# Protein abundance in human HaCaT keratinocytes kept as dark sham controls (1 to 358 of 2508)

HaCaT is a spontaneously immortalized human keratinocyte line widely used as a model of epidermal cells. These cells were serum-starved, moved to low-serum medium without phenol red, and kept unexposed in the incubator for three days as the sham control for a visible-light exposure experiment. Whole-cell lysates were digested and measured by label-free mass spectrometry.

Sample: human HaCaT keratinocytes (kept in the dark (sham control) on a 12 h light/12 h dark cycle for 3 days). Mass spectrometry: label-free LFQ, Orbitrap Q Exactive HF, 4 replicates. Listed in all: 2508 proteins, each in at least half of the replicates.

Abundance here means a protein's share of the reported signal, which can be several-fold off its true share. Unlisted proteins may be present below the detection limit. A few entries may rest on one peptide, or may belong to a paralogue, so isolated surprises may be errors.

Rank	Symbol	Accession	Protein name	Amount (%)	Found in
1	ACTB	P60709	Actin, cytoplasmic 1	4.1	4/4
2	GAPDH	P04406	Glyceraldehyde-3-phosphate dehydrogenase	2.6	4/4
3	PKM	P14618	Pyruvate kinase PKM	2.3	4/4
4	ANXA2/ANXA2P2	P07355	Annexin A2	2.1	4/4
5	EEF1A1/EEF1A1P5	P68104	Elongation factor 1-alpha 1	1.7	4/4
6	H2BC14/H2BC15/H2BC9/…	Q99879	Histone H2B type 1-M	1.4	4/4
7	ENO1	P06733	Alpha-enolase	1.3	4/4
8	AHNAK	Q09666	Neuroblast differentiation-associated protein AHNAK	1.2	4/4
9	LDHA	P00338	L-lactate dehydrogenase A chain	1	4/4
10	PLEC	Q15149	Plectin	0.97	4/4
11	HSPA1B/HSPA1A	P0DMV9	Heat shock 70 kDa protein 1B	0.95	4/4
12	FLNA	P21333	Filamin-A	0.93	4/4
13	ANXA1	P04083	Annexin A1	0.91	4/4
14	HNRNPA2B1	P22626	Heterogeneous nuclear ribonucleoproteins A2/B1	0.91	4/4
15	Q8IWP6	Q8IWP6	Tubulin beta chain	0.87	4/4
16	LMNA	P02545	Prelamin-A/C	0.86	4/4
17	MYH9	P35579	Myosin-9	0.78	4/4
18	TKT	P29401	Transketolase	0.78	4/4
19	H2AC20/H2AC18	Q16777	Histone H2A type 2-C	0.75	4/4
20	PPIA	P62937	Peptidyl-prolyl cis-trans isomerase A	0.73	4/4
21	HSP90AA1	P07900	Heat shock protein HSP 90-alpha	0.7	4/4
22	HSPD1	P10809	60 kDa heat shock protein, mitochondrial	0.67	4/4
23	SFN	P31947	14-3-3 protein sigma	0.64	4/4
24	PFN1	P07737	Profilin-1	0.62	4/4
25	PRDX1	Q06830	Peroxiredoxin-1	0.62	4/4
26	EEF2	P13639	Elongation factor 2	0.59	4/4
27	HSPA8	P11142	Heat shock cognate 71 kDa protein	0.59	4/4
28	YWHAZ	P63104	14-3-3 protein zeta/delta	0.58	4/4
29	NPM1	P06748	Nucleophosmin	0.57	4/4
30	ALDOA	P04075	Fructose-bisphosphate aldolase A	0.55	4/4
31	HSP90AB1	P08238	Heat shock protein HSP 90-beta	0.55	4/4
32	HSPA5	P11021	Endoplasmic reticulum chaperone BiP	0.53	4/4
33	TUBA1C	Q9BQE3	Tubulin alpha-1C chain	0.52	4/4
34	S100A11	P31949	Protein S100-A11	0.51	4/4
35	S100A6	P06703	Protein S100-A6	0.51	4/4
36	FASN	P49327	Fatty acid synthase	0.5	4/4
37	TXN	P10599	Thioredoxin	0.5	4/4
38	SERPINB5	P36952	Serpin B5	0.47	4/4
39	FSCN1	Q16658	Fascin	0.46	4/4
40	PGK1	P00558	Phosphoglycerate kinase 1	0.45	4/4
41	KRT18	P05783	Keratin, type I cytoskeletal 18	0.45	4/4
42	SET	Q01105	Protein SET	0.45	4/4
43	HNRNPK	P61978	Heterogeneous nuclear ribonucleoprotein K	0.44	4/4
44	HNRNPM	P52272	Heterogeneous nuclear ribonucleoprotein M	0.43	4/4
45	HNRNPA1	P09651	Heterogeneous nuclear ribonucleoprotein A1	0.43	4/4
46	PDIA3	P30101	Protein disulfide-isomerase A3	0.43	4/4
47	NCL	P19338	Nucleolin	0.4	4/4
48	DSP	P15924	Desmoplakin	0.39	4/4
49	H2AX	P16104	Histone H2AX	0.36	4/4
50	ATP5F1B	P06576	ATP synthase F(1) complex subunit beta, mitochondrial	0.35	4/4
51	FLNB	O75369	Filamin-B	0.35	4/4
52	MSN	P26038	Moesin	0.34	4/4
53	PSAT1	Q9Y617	Phosphoserine aminotransferase	0.33	4/4
54	EIF4A1	P60842	Eukaryotic initiation factor 4A-I	0.32	4/4
55	HNRNPC	B4DY08	Heterogeneous nuclear ribonucleoprotein C	0.32	4/4
56	NME2	P22392	Nucleoside diphosphate kinase B	0.31	4/4
57	ATP5F1A	P25705	ATP synthase F(1) complex subunit alpha, mitochondrial	0.31	4/4
58	YWHAE	P62258	14-3-3 protein epsilon	0.3	4/4
59	HNRNPU	Q00839	Heterogeneous nuclear ribonucleoprotein U	0.3	4/4
60	ACTN4	O43707	Alpha-actinin-4	0.29	4/4
61	GSTP1	P09211	Glutathione S-transferase P	0.29	4/4
62	UBA1	P22314	Ubiquitin-like modifier-activating enzyme 1	0.29	4/4
63	RPL15	P61313	Large ribosomal subunit protein eL15	0.28	4/4
64	PHGDH	O43175	D-3-phosphoglycerate dehydrogenase	0.28	4/4
65	EEF1G	P26641	Elongation factor 1-gamma	0.27	4/4
66	CAVIN1	Q6NZI2	Caveolae-associated protein 1	0.27	4/4
67	RAN	P62826	GTP-binding nuclear protein Ran	0.25	4/4
68	TAGLN2	P37802	Transgelin-2	0.25	4/4
69	LASP1	Q14847	LIM and SH3 domain protein 1	0.24	4/4
70	G6PD	P11413	Glucose-6-phosphate 1-dehydrogenase	0.23	4/4
71	HSPA9	P38646	Stress-70 protein, mitochondrial	0.23	4/4
72	HMGB1/HMGB1P1	P09429	High mobility group protein B1	0.23	4/4
73	RPS15	P62841	Small ribosomal subunit protein uS19	0.23	4/4
74	JUP	P14923	Junction plakoglobin	0.22	4/4
75	HSPB1	P04792	Heat shock protein beta-1	0.22	4/4
76	EEF1D	P29692	Elongation factor 1-delta	0.22	4/4
77	RPL4	P36578	Large ribosomal subunit protein uL4	0.22	4/4
78	PCBP1	Q15365	Poly(rC)-binding protein 1	0.21	4/4
79	SLC25A5	P05141	ADP/ATP translocase 2	0.21	4/4
80	TUFM	P49411	Elongation factor Tu, mitochondrial	0.21	4/4
81	HSPE1	P61604	10 kDa heat shock protein, mitochondrial	0.21	4/4
82	RPL3	P39023	Large ribosomal subunit protein uL3	0.21	4/4
83	CFL1	P23528	Cofilin-1	0.21	4/4
84	ACLY	P53396	ATP-citrate synthase	0.21	4/4
85	RPL6	Q02878	Large ribosomal subunit protein eL6	0.21	4/4
86	B4DVJ0	B4DVJ0	Glucose-6-phosphate isomerase	0.21	4/4
87	PDE6H	G8JLA2		0.21	4/4
88	HSP90B1	P14625	Endoplasmin	0.2	4/4
89	PGAM1	P18669	Phosphoglycerate mutase 1	0.2	4/4
90	AHCY	P23526	Adenosylhomocysteinase	0.2	4/4
91	PTBP1	P26599	Polypyrimidine tract-binding protein 1	0.2	4/4
92	TPM4	P67936	Tropomyosin alpha-4 chain	0.2	4/4
93	TPI1	P60174	Triosephosphate isomerase	0.2	4/4
94	NONO	Q15233	Non-POU domain-containing octamer-binding protein	0.2	4/4
95	SFPQ	P23246	Splicing factor, proline- and glutamine-rich	0.2	4/4
96	TRIM29	Q14134	Tripartite motif-containing protein 29	0.2	4/4
97	STIP1	P31948	Stress-induced-phosphoprotein 1	0.19	4/4
98	CLTC	Q00610	Clathrin heavy chain 1	0.19	4/4
99	RPSA	P08865	Small ribosomal subunit protein uS2	0.19	4/4
100	IQGAP1	P46940	Ras GTPase-activating-like protein IQGAP1	0.19	4/4
101	RPS3A	P61247	Small ribosomal subunit protein eS1	0.19	4/4
102	RPL5	P46777	Large ribosomal subunit protein uL18	0.19	4/4
103	PA2G4	Q9UQ80	Proliferation-associated protein 2G4	0.18	4/4
104	RPLP0	P05388	Large ribosomal subunit protein uL10	0.18	4/4
105	EIF5A/EIF5AL1/EIF5A2	P63241	Eukaryotic translation initiation factor 5A-1	0.18	4/4
106	PRDX6	P30041	Peroxiredoxin-6	0.18	4/4
107	VCP	P55072	Transitional endoplasmic reticulum ATPase	0.17	4/4
108	MDH2	P40926	Malate dehydrogenase, mitochondrial	0.17	4/4
109	PLS3	P13797	Plastin-3	0.17	4/4
110	PDLIM1	O00151	PDZ and LIM domain protein 1	0.17	4/4
111	GOT2	P00505	Aspartate aminotransferase, mitochondrial	0.17	4/4
112	PRDX2	P32119	Peroxiredoxin-2	0.17	4/4
113	PYGB	P11216	Glycogen phosphorylase, brain form	0.17	4/4
114	RPS12	P25398	Small ribosomal subunit protein eS12	0.17	4/4
115	YWHAG	P61981	14-3-3 protein gamma	0.16	4/4
116	GLUD1/GLUD2	P00367	Glutamate dehydrogenase 1, mitochondrial	0.16	4/4
117	CTTN	Q14247	Src substrate cortactin	0.16	4/4
118	FH	P07954	Fumarate hydratase, mitochondrial	0.16	4/4
119	S100A2	Q5RHS7	S100 calcium binding protein A2	0.15	4/4
120	CAP1	Q01518	Adenylyl cyclase-associated protein 1	0.15	4/4
121	RPL7	P18124	Large ribosomal subunit protein uL30	0.15	4/4
122	PHB1	P35232	Prohibitin 1	0.15	4/4
123	GARS1	P41250	Glycine--tRNA ligase	0.15	4/4
124	RPS19	P39019	Small ribosomal subunit protein eS19	0.15	4/4
125	HNRNPL	P14866	Heterogeneous nuclear ribonucleoprotein L	0.15	4/4
126	RPS2	P15880	Small ribosomal subunit protein uS5	0.15	4/4
127	RPL13	P26373	Large ribosomal subunit protein eL13	0.15	4/4
128	CA2	P00918	Carbonic anhydrase 2	0.15	4/4
129	GDI2	P50395	Rab GDP dissociation inhibitor beta	0.15	4/4
130	RACK1	P63244	Small ribosomal subunit protein RACK1	0.14	4/4
131	EZR	P15311	Ezrin	0.14	4/4
132	RPS8	P62241	Small ribosomal subunit protein eS8	0.14	4/4
133	TRIM28	Q13263	Transcription intermediary factor 1-beta	0.14	4/4
134	SRSF2	Q01130	Serine/arginine-rich splicing factor 2	0.14	4/4
135	RPS4X	P62701	Small ribosomal subunit protein eS4, X isoform	0.14	4/4
136	PARK7	Q99497	Parkinson disease protein 7	0.14	4/4
137	XRCC5	P13010	X-ray repair cross-complementing protein 5	0.14	4/4
138	HNRNPF	P52597	Heterogeneous nuclear ribonucleoprotein F	0.14	4/4
139	SERBP1	Q8NC51	SERPINE1 mRNA-binding protein 1	0.14	4/4
140	B4DUI8	B4DUI8	cDNA FLJ52761, highly similar to Actin, aortic smooth muscle	0.14	4/4
141	P4HB	P07237	Protein disulfide-isomerase	0.14	4/4
142	PPL	O60437	Periplakin	0.14	4/4
143	LGALS1	P09382	Galectin-1	0.14	4/4
144	CCT8	P50990	T-complex protein 1 subunit theta	0.13	4/4
145	RPL11	P62913	Large ribosomal subunit protein uL5	0.13	4/4
146	TALDO1	P37837	Transaldolase	0.13	4/4
147	HNRNPD	Q14103	Heterogeneous nuclear ribonucleoprotein D0	0.13	4/4
148	RPL28	P46779	Large ribosomal subunit protein eL28	0.13	4/4
149	CLIC1	O00299	Chloride intracellular channel protein 1	0.13	4/4
150	RPL10/RPL10L	P27635	Large ribosomal subunit protein uL16	0.13	4/4
151	DDX17	Q92841	Probable ATP-dependent RNA helicase DDX17	0.13	4/4
152	GANAB	Q14697	Neutral alpha-glucosidase AB	0.13	4/4
153	DDX39B	Q13838	Spliceosome RNA helicase DDX39B	0.13	4/4
154	PRDX5	P30044	Peroxiredoxin-5, mitochondrial	0.12	4/4
155	F4ZW66	F4ZW66	NF110b	0.12	4/4
156	HNRNPH1	P31943	Heterogeneous nuclear ribonucleoprotein H	0.12	4/4
157	CCT2	P78371	T-complex protein 1 subunit beta	0.12	4/4
158	CCT3	P49368	T-complex protein 1 subunit gamma	0.12	4/4
159	CTSD	P07339	Cathepsin D	0.12	4/4
160	PPIB	P23284	Peptidyl-prolyl cis-trans isomerase B	0.12	4/4
161	YBX1	P67809	Y-box-binding protein 1	0.12	4/4
162	SPTAN1	Q13813	Spectrin alpha chain, non-erythrocytic 1	0.12	4/4
163	PABPC1	P11940	Polyadenylate-binding protein 1	0.12	4/4
164	EIF3A	Q14152	Eukaryotic translation initiation factor 3 subunit A	0.12	4/4
165	RPL7A	P62424	Large ribosomal subunit protein eL8	0.12	4/4
166	RPS3	P23396	Small ribosomal subunit protein uS3	0.12	4/4
167	PGD	P52209	6-phosphogluconate dehydrogenase, decarboxylating	0.12	4/4
168	MTHFD1	P11586	C-1-tetrahydrofolate synthase, cytoplasmic	0.12	4/4
169	LGALS7	P47929	Galectin-7	0.12	4/4
170	HSPH1	Q92598	Heat shock protein 105 kDa	0.12	4/4
171	XRCC6	P12956	X-ray repair cross-complementing protein 6	0.12	4/4
172	PSMA1	P25786	Proteasome subunit alpha type-1	0.12	4/4
173	RPL32	P62910	Large ribosomal subunit protein eL32	0.12	4/4
174	HMGN2	P05204	Non-histone chromosomal protein HMG-17	0.12	4/4
175	WARS1	P23381	Tryptophan--tRNA ligase, cytoplasmic	0.11	4/4
176	LMNB1	P20700	Lamin-B1	0.11	4/4
177	EPRS1	P07814	Bifunctional glutamate/proline--tRNA ligase	0.11	4/4
178	DYNC1H1	Q14204	Cytoplasmic dynein 1 heavy chain 1	0.11	4/4
179	RPLP2	P05387	Large ribosomal subunit protein P2	0.11	4/4
180	CRIP1	P50238	Cysteine-rich protein 1	0.11	4/4
181	HNRNPA3	P51991	Heterogeneous nuclear ribonucleoprotein A3	0.11	4/4
182	CCT6A	P40227	T-complex protein 1 subunit zeta	0.11	4/4
183	GSN	P06396	Gelsolin	0.11	4/4
184	IDH1	O75874	Isocitrate dehydrogenase [NADP] cytoplasmic	0.11	4/4
185	CCT4	P50991	T-complex protein 1 subunit delta	0.11	4/4
186	CKMT1A	P12532	Creatine kinase U-type, mitochondrial	0.11	4/4
187	TUBA4A	P68366	Tubulin alpha-4A chain	0.11	4/4
188	RPS7	P62081	Small ribosomal subunit protein eS7	0.11	4/4
189	HADHA	P40939	Trifunctional enzyme subunit alpha, mitochondrial	0.11	4/4
190	CCT5	P48643	T-complex protein 1 subunit epsilon	0.11	4/4
191	RPL18	Q07020	Large ribosomal subunit protein eL18	0.11	4/4
192	AKR1C2	P52895	Aldo-keto reductase family 1 member C2	0.11	4/4
193	CCT7	Q99832	T-complex protein 1 subunit eta	0.11	4/4
194	RPL13A	P40429	Large ribosomal subunit protein uL13	0.1	4/4
195	B4DWS9	B4DWS9	cDNA FLJ57640, highly similar to Serpin B5	0.1	4/4
196	PSMA4	P25789	Proteasome subunit alpha type-4	0.1	4/4
197	AARS1	P49588	Alanine--tRNA ligase, cytoplasmic	0.1	4/4
198	SERPINH1	P50454	Serpin H1	0.1	4/4
199	DHX9	Q08211	ATP-dependent RNA helicase A	0.1	4/4
200	MYOF	Q9NZM1	Myoferlin	0.1	4/4
201	PREP	P48147	Prolyl endopeptidase	0.1	4/4
202	ANXA8	P13928	Annexin A8	0.1	4/4
203	RBMX	P38159	RNA-binding motif protein, X chromosome	0.1	4/4
204	G3BP1	Q13283	Ras GTPase-activating protein-binding protein 1	0.1	4/4
205	RPL18A	Q02543	Large ribosomal subunit protein eL20	0.1	4/4
206	YWHAQ	P27348	14-3-3 protein theta	0.1	4/4
207	ANXA5	P08758	Annexin A5	0.097	4/4
208	DSTN	P60981	Destrin	0.097	4/4
209	RPL12	P30050	Large ribosomal subunit protein uL11	0.096	4/4
210	HDGF	P51858	Hepatoma-derived growth factor	0.095	4/4
211	RPS9	P46781	Small ribosomal subunit protein uS4	0.095	4/4
212	LRPPRC	P42704	Leucine-rich PPR motif-containing protein, mitochondrial	0.095	4/4
213	VCL	P18206	Vinculin	0.095	4/4
214	IVL	P07476	Involucrin	0.095	4/4
215	NQO1	P15559	NAD(P)H dehydrogenase [quinone] 1	0.094	4/4
216	ALDH1A3	P47895	Retinaldehyde dehydrogenase 3	0.094	4/4
217	PYGL	P06737	Glycogen phosphorylase, liver form	0.094	4/4
218	YWHAB	P31946	14-3-3 protein beta/alpha	0.094	4/4
219	MATR3	P43243	Matrin-3	0.093	4/4
220	RPS5	P46782	Small ribosomal subunit protein uS7	0.093	4/4
221	RPL8	P62917	Large ribosomal subunit protein uL2	0.093	4/4
222	RPS6	P62753	Small ribosomal subunit protein eS6	0.093	4/4
223	CTNND1	O60716	Catenin delta-1	0.092	4/4
224	ATIC	P31939	Bifunctional purine biosynthesis protein ATIC	0.091	4/4
225	MDH1	P40925	Malate dehydrogenase, cytoplasmic	0.091	4/4
226	RPS17	P08708	Small ribosomal subunit protein eS17	0.09	4/4
227	RNH1	P13489	Ribonuclease inhibitor	0.09	4/4
228	H3-3A	P84243	Histone H3.3	0.089	4/4
229	CS	O75390	Citrate synthase, mitochondrial	0.088	4/4
230	TARS1	P26639	Threonine--tRNA ligase 1, cytoplasmic	0.087	4/4
231	RPL10A	P62906	Large ribosomal subunit protein uL1	0.087	4/4
232	RPS18	P62269	Small ribosomal subunit protein uS13	0.087	4/4
233	HADHB	P55084	Trifunctional enzyme subunit beta, mitochondrial	0.086	4/4
234	HNRNPA0	Q13151	Heterogeneous nuclear ribonucleoprotein A0	0.086	4/4
235	CAVIN3	Q969G5	Caveolae-associated protein 3	0.086	4/4
236	UQCRC2	P22695	Cytochrome b-c1 complex subunit 2, mitochondrial	0.086	4/4
237	TCP1	P17987	T-complex protein 1 subunit alpha	0.085	4/4
238	HMGA1	P17096	High mobility group protein HMG-I/HMG-Y	0.085	4/4
239	HNRNPR	O43390	Heterogeneous nuclear ribonucleoprotein R	0.085	4/4
240	VPS35	Q96QK1	Vacuolar protein sorting-associated protein 35	0.085	4/4
241	PEBP1	P30086	Phosphatidylethanolamine-binding protein 1	0.085	4/4
242	COTL1	Q14019	Coactosin-like protein	0.085	4/4
243	SHMT2	P34897	Serine hydroxymethyltransferase, mitochondrial	0.085	4/4
244	HSPA4	P34932	Heat shock 70 kDa protein 4	0.084	4/4
245	SND1	Q7KZF4	Staphylococcal nuclease domain-containing protein 1	0.084	4/4
246	TPT1	P13693	Translationally-controlled tumor protein	0.084	4/4
247	RPS16	P62249	Small ribosomal subunit protein uS9	0.083	4/4
248	MIF	P14174	Macrophage migration inhibitory factor	0.083	4/4
249	RPL31	P62899	Large ribosomal subunit protein eL31	0.082	4/4
250	VDAC2	P45880	Non-selective voltage-gated ion channel VDAC2	0.082	4/4
251	HNRNPUL2	Q1KMD3	Heterogeneous nuclear ribonucleoprotein U-like protein 2	0.081	4/4
252	RPS25	P62851	Small ribosomal subunit protein eS25	0.081	4/4
253	ANXA3	P12429	Annexin A3	0.08	4/4
254	DDX3X/DDX3Y	O00571	ATP-dependent RNA helicase DDX3X	0.08	4/4
255	SPTBN1	Q01082	Spectrin beta chain, non-erythrocytic 1	0.08	4/4
256	RPLP1	P05386	Large ribosomal subunit protein P1	0.079	4/4
257	PCBP2	F8VZX2	Poly(rC) binding protein 2	0.078	4/4
258	DLD	P09622	Dihydrolipoyl dehydrogenase, mitochondrial	0.078	4/4
259	NUMA1	Q14980	Nuclear mitotic apparatus protein 1	0.078	4/4
260	EIF2S3/EIF2S3B	P41091	Eukaryotic translation initiation factor 2 subunit 3	0.078	4/4
261	RPL23A	P62750	Large ribosomal subunit protein uL23	0.077	4/4
262	ITGB4	P16144	Integrin beta-4	0.077	4/4
263	TMSB4X	P62328	Thymosin beta-4	0.075	4/4
264	RPS11	P62280	Small ribosomal subunit protein uS17	0.075	4/4
265	PLIN3	O60664	Perilipin-3	0.075	4/4
266	LMNB2	Q03252	Lamin-B2	0.074	4/4
267	RANBP1	P43487	Ran-specific GTPase-activating protein	0.074	4/4
268	HINT1	P49773	Adenosine 5'-monophosphoramidase HINT1	0.074	4/4
269	ADIRF	Q15847	Adipogenesis regulatory factor	0.073	4/4
270	MAP4	P27816	Microtubule-associated protein 4	0.073	4/4
271	TES	Q9UGI8	Testin	0.073	4/4
272	HSD17B10	Q99714	3-hydroxyacyl-CoA dehydrogenase type-2	0.073	4/4
273	RPL19	P84098	Large ribosomal subunit protein eL19	0.073	4/4
274	KPNB1	Q14974	Importin subunit beta-1	0.073	4/4
275	PFKP	Q01813	ATP-dependent 6-phosphofructokinase, platelet type	0.073	4/4
276	S100A16	Q96FQ6	Protein S100-A16	0.072	4/4
277	NOLC1	A0A0A0MRM9	Nucleolar and coiled-body phosphoprotein 1	0.072	4/4
278	RTCB	Q9Y3I0	RNA-splicing ligase RtcB homolog	0.071	4/4
279	CTNNA1	P35221	Catenin alpha-1	0.071	4/4
280	PRKCSH	P14314	Glucosidase 2 subunit beta	0.071	4/4
281	PKP3	Q9Y446	Plakophilin-3	0.071	4/4
282	SRSF1	Q07955	Serine/arginine-rich splicing factor 1	0.07	4/4
283	POP1	Q99575	Ribonucleases P/MRP protein subunit POP1	0.07	2/4
284	IARS1	P41252	Isoleucine--tRNA ligase, cytoplasmic	0.07	4/4
285	ACAT1	P24752	Acetyl-CoA acetyltransferase, mitochondrial	0.07	4/4
286	RPL27A	P46776	Large ribosomal subunit protein uL15	0.07	4/4
287	DARS1	P14868	Aspartate--tRNA ligase, cytoplasmic	0.068	4/4
288	ANP32B	Q92688	Acidic leucine-rich nuclear phosphoprotein 32 family member B	0.068	4/4
289	CAV1	Q03135	Caveolin-1	0.068	4/4
290	ITGA6	P23229	Integrin alpha-6	0.067	4/4
291	RUVBL2	Q9Y230	RuvB-like 2	0.067	4/4
292	B4E0X8	B4E0X8	Far upstream element-binding protein 1	0.067	4/4
293	LDHB	P07195	L-lactate dehydrogenase B chain	0.066	4/4
294	PPA1	Q15181	Inorganic pyrophosphatase	0.066	4/4
295	PSMA6	P60900	Proteasome subunit alpha type-6	0.065	4/4
296	KARS1	Q15046	Lysine--tRNA ligase	0.065	4/4
297	VDAC1	P21796	Non-selective voltage-gated ion channel VDAC1	0.065	4/4
298	ANP32A	P39687	Acidic leucine-rich nuclear phosphoprotein 32 family member A	0.065	4/4
299	CSE1L	P55060	Exportin-2	0.065	4/4
300	PPP2R1A	P30153	Serine/threonine-protein phosphatase 2A 65 kDa regulatory subunit A alpha isoform	0.065	4/4
301	NANS	Q9NR45	N-acetylneuraminate-9-phosphate synthase	0.065	4/4
302	SRSF6	Q13247	Serine/arginine-rich splicing factor 6	0.064	4/4
303	PHB2	Q99623	Prohibitin-2	0.064	4/4
304	NARS1	O43776	Asparagine--tRNA ligase, cytoplasmic	0.064	4/4
305	SRSF3	P84103	Serine/arginine-rich splicing factor 3	0.064	4/4
306	ANXA4	P09525	Annexin A4	0.063	4/4
307	RPS26/RPS26P11	P62854	Small ribosomal subunit protein eS26	0.063	4/4
308	PDIA4	P13667	Protein disulfide-isomerase A4	0.063	4/4
309	CAST	P20810	Calpastatin	0.063	4/4
310	H4C1	P62805	Histone H4	0.063	4/4
311	SF3B3	Q15393	Splicing factor 3B subunit 3	0.062	4/4
312	YARS1	P54577	Tyrosine--tRNA ligase, cytoplasmic	0.062	4/4
313	RUVBL1	Q9Y265	RuvB-like 1	0.062	4/4
314	ACTN1	P12814	Alpha-actinin-1	0.061	4/4
315	PSMA7	O14818	Proteasome subunit alpha type-7	0.061	4/4
316	SLC25A3	Q00325	Solute carrier family 25 member 3	0.061	4/4
317	CPNE3	O75131	Copine-3	0.06	4/4
318	EIF4A3	P38919	Eukaryotic initiation factor 4A-III	0.06	4/4
319	ETFA	P13804	Electron transfer flavoprotein subunit alpha, mitochondrial	0.06	4/4
320	PSMA2	P25787	Proteasome subunit alpha type-2	0.06	4/4
321	TPR	P12270	Nucleoprotein TPR	0.06	4/4
322	TRMT112	Q9UI30	Multifunctional methyltransferase subunit TRM112-like protein	0.059	4/4
323	SLC3A2	P08195	Amino acid transporter heavy chain SLC3A2	0.059	4/4
324	EIF2S1	P05198	Eukaryotic translation initiation factor 2 subunit 1	0.058	4/4
325	PSMA5	P28066	Proteasome subunit alpha type-5	0.058	4/4
326	RPL36	Q9Y3U8	Large ribosomal subunit protein eL36	0.057	4/4
327	RPL29	P47914	Large ribosomal subunit protein eL29	0.057	4/4
328	ESD	P10768	S-formylglutathione hydrolase	0.057	4/4
329	FKBP4	Q02790	Peptidyl-prolyl cis-trans isomerase FKBP4	0.057	4/4
330	PARP1	P09874	Poly [ADP-ribose] polymerase 1	0.057	4/4
331	THBS1	P07996	Thrombospondin-1	0.057	4/4
332	CAPG	P40121	Macrophage-capping protein	0.057	4/4
333	WDR1	O75083	WD repeat-containing protein 1	0.056	4/4
334	ELAVL1	Q15717	ELAV-like protein 1	0.056	4/4
335	CAPNS1	P04632	Calpain small subunit 1	0.056	4/4
336	DDX1	Q92499	ATP-dependent RNA helicase DDX1	0.055	4/4
337	PSMD2	Q13200	26S proteasome non-ATPase regulatory subunit 2	0.055	4/4
338	RPS20	P60866	Small ribosomal subunit protein uS10	0.055	4/4
339	AHNAK2	Q8IVF2	Protein AHNAK2	0.055	4/4
340	PKP1	Q13835	Plakophilin-1	0.055	4/4
341	RPS10/RPS10P5	P46783	Small ribosomal subunit protein eS10	0.054	4/4
342	HYOU1	Q9Y4L1	Hypoxia up-regulated protein 1	0.054	4/4
343	APEX1	P27695	DNA repair nuclease/redox regulator APEX1	0.054	4/4
344	KHDRBS1	Q07666	KH domain-containing, RNA-binding, signal transduction-associated protein 1	0.054	4/4
345	ALDH3A1	P30838	Aldehyde dehydrogenase, dimeric NADP-preferring	0.054	4/4
346	NAMPT	P43490	Nicotinamide phosphoribosyltransferase	0.054	4/4
347	FARSB	Q9NSD9	Phenylalanine--tRNA ligase beta subunit	0.053	4/4
348	EIF2S2	P20042	Eukaryotic translation initiation factor 2 subunit 2	0.053	4/4
349	LTA4H	P09960	Leukotriene A-4 hydrolase	0.053	4/4
350	SNRPD2	P62316	Small nuclear ribonucleoprotein Sm D2	0.053	4/4
351	ATP5PO	P48047	ATP synthase peripheral stalk subunit OSCP, mitochondrial	0.053	4/4
352	OLA1	Q9NTK5	Obg-like ATPase 1	0.053	4/4
353	ILF2	Q12905	Interleukin enhancer-binding factor 2	0.053	4/4
354	SYNCRIP	O60506	Heterogeneous nuclear ribonucleoprotein Q	0.053	4/4
355	S100A10	P60903	Protein S100-A10	0.053	4/4
356	ERH	P84090	Enhancer of rudimentary homolog	0.052	4/4
357	CORO1C	Q9ULV4	Coronin-1C	0.052	4/4
358	RBM14	Q96PK6	RNA-binding protein 14	0.052	4/4

The most abundant proteins are cytoskeletal actin, glycolytic enzymes such as GAPDH, pyruvate kinase, enolase and lactate dehydrogenase A, annexins A1 and A2, and heat shock chaperones, typical of a proliferating epithelial line. The major epidermal keratins such as KRT5 and KRT14 do not appear among the most abundant proteins even though HaCaT cells make them abundantly; keratins are often discarded as presumed contaminants during data processing, so their absence is probably not biological. Values are each protein's share of the total measured signal, not absolute amounts.